# Os03g0130500 (Os03g0130500 protein) in Oryza sativa

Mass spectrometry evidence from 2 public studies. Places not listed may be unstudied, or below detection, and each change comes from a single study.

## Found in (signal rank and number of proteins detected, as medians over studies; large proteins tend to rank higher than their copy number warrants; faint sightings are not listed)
* seedling  #2400 of 4200 (1 study)
* seed  #3800 of 6000 (1 study)

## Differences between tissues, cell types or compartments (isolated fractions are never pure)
* Oryza sativa; seed vs leaf: 1.9× lower (n=3)